Macaca fascicularis SEC13 homolog, nuclear pore and COPII coat complex component (SEC13) [A0A2K5W5M8]

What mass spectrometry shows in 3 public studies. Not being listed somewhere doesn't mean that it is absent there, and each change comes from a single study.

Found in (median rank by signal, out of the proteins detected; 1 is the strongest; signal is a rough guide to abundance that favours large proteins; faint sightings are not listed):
• liver | no. 1200 of 4300 (1 study)
• cerebral cortex | no. 2600 of 5300 (1 study)
• spinal cord | no. 2700 of 5200 (1 study)

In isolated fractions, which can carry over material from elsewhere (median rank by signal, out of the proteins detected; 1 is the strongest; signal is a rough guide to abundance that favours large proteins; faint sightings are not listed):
• cerebral cortex, synaptosomes | no. 1700 of 7900 (1 study)